C1qc (Complement C1q subcomponent subunit C), Rattus norvegicus [P31722]

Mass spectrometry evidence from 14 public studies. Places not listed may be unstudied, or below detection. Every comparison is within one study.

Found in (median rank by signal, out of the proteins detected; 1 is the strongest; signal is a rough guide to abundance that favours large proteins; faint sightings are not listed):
- blood plasma: rank 120 of 670 (2 studies, 94 to 150)
- cerebrospinal fluid: rank 120 of 480 (1 study)
- biotube graft: rank 960 of 1600 (1 study)
- thymus: rank 2100 of 3800 (1 study)
- glomerulus: rank 2900 of 6200 (1 study)
- right atrium: rank 3200 of 5700 (1 study)
- liver: rank 3200 of 5600 (2 studies, 2600 to 3900)
- spinal cord: rank 3200 of 4900 (3 studies, 1800 to 4800)
- left atrium: rank 3500 of 5600 (1 study)

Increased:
- hippocampus of young (1.5-month-old) male rats | NHE6 knockout vs wild type | 1.5-fold (n=7)
- hippocampus of 8.5-month-old male rats | NHE6 knockout vs wild type | 1.8-fold (n=7)
- lung tissue of rats | 3 h after oleic acid vs before treatment | 3.9-fold (n=3)
- lung tissue of rats | 6 h after oleic acid vs before treatment | 3.2-fold (n=3)
- lung tissue of rats | 24 h after oleic acid vs before treatment | 2.2-fold (n=3)
- spinal cord of adult Sprague-Dawley rats | cryoapplication spinal cord injury site vs intact (15 h) | 2.5-fold (n=2)
- trigeminal ganglia of adult male Sprague-Dawley rats | infraorbital nerve chronic constriction injury (day 7) vs sham | 2.2-fold (n=3)